# Proteome of human HEK-293 cells after inducing a GFP-TDP-43 mutant lacking oligomerization and RNA binding

HEK-293 cells with one doxycycline-inducible copy of GFP-tagged TDP-43 were induced for 48 hours and compared with uninduced cells of the same line. The TDP-43 variant carries mutations that disrupt both its oligomerization and its RNA-recognition motifs, which should leave it without its normal RNA-processing functions. Inducing it therefore tests whether extra TDP-43 protein acts on the cell without these two properties.

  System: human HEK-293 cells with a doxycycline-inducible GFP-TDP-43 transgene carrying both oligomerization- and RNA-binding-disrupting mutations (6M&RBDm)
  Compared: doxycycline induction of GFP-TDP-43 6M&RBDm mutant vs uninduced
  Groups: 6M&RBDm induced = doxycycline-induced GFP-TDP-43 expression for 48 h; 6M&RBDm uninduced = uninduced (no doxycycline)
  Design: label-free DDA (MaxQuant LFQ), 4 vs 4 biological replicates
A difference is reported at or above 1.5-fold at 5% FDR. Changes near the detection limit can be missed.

Of 5312 proteins tested, 1 was higher and none lower in “6M&RBDm induced” than in “6M&RBDm uninduced”.

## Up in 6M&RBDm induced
id	factor	replicates agreeing
eGFP_TDP_43_WT	1.7-fold	4/4

Of the proteins tested, one passed the test: the tagged TDP-43 construct itself, up 1.7-fold. It is recorded under the wild-type construct entry and is detected through peptides shared with the mutant. The four replicates per condition are cultures of the same cell line collected two passages apart, not independent lines.